# TMEM91 – 2-oxoisovalerate dehydrogenase subunit alpha in Felis catus [A0ABI7XAC1]

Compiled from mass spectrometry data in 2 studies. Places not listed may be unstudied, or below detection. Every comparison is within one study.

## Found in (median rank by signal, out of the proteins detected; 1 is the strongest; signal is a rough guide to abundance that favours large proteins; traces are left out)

renal cortex  no. 280 of 2600 (1 study)
renal medulla  no. 270 of 2400 (1 study)
brain  no. 760 of 1300 (1 study)